**ngp-1, Nucleolar GTP-binding protein 2, Caenorhabditis elegans [Q9U365]**

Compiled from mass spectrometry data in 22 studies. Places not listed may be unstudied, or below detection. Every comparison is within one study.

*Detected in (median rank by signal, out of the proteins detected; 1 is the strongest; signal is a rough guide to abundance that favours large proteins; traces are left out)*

gonad [#220 of 2500 (1 study)]
young adult [#470 of 4900 (3 studies, 430 to 880)]
whole animal [#580 of 5000 (3 studies, 510 to 710)]
whole body [#870 of 5100 (4 studies, 440 to 1700)]
whole organism [#1100 of 4100 (6 studies, 520 to 1700)]
larva [#980 of 3300 (1 study)]
L4 larva [#1100 of 1700 (1 study)]
adult worm [#1200 of 2100 (1 study)]
intestine [#1300 of 2200 (1 study)]

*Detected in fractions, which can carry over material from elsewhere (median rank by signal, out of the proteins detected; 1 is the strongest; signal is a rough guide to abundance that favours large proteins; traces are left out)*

whole animal, insoluble fraction [#440 of 3900 (1 study)]
whole animal, polysomes [#600 of 2900 (1 study)]

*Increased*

single whole adult Caenorhabditis elegans worms; adult day 10 vs adult day 5: 2.1x (n=10)
whole daf-2(e1370) mutant Caenorhabditis elegans larvae; L3 larvae (exiting dauer) vs dauer larvae: 31x (n=3)
insoluble fraction of lysate from non-synchronized hsp-17 deletion Caenorhabditis elegans heated at 37 °C; added Hsp16.2 vs no added chaperone: 2.5x (n=4)
whole adult Caenorhabditis elegans worms fed E. coli HT115; ncl-1 RNAi vs control RNAi at adult day 6: 1.8x (n=5)
whole adult Caenorhabditis elegans worms fed E. coli HT115; ncl-1 RNAi vs control RNAi at adult day 12: 2.4x (n=5)

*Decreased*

single whole adult Caenorhabditis elegans worms; adult day 5 vs adult day 1: 2.1x (n=11)
insoluble protein aggregates from Caenorhabditis elegans; day 6 vs day 0, wild type: 2x (n=3)
soluble fraction of lysate from non-synchronized hsp-17 deletion Caenorhabditis elegans heated at 37 °C; added Hsp17 vs no added chaperone: 2.1x (n=4)
whole adult C. elegans worms; day 5 vs day 1 of adulthood, wild type: 3.8x (n=4)
whole adult C. elegans worms; day 15 vs day 1 of adulthood, wild type: 2.6x (n=4)
whole adult Caenorhabditis elegans worms fed E. coli HT115; adult day 12 vs adult day 2, both control RNAi: 2.8x (n=5)

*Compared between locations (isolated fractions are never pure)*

Caenorhabditis elegans; gonad vs intestine, single-worm tissue: 17x higher (n=6)
Caenorhabditis elegans; gonad vs intestine, tissue pooled from five worms: 3.3x higher (n=4)
Caenorhabditis elegans; gonad vs intestine: 32x higher (n=3)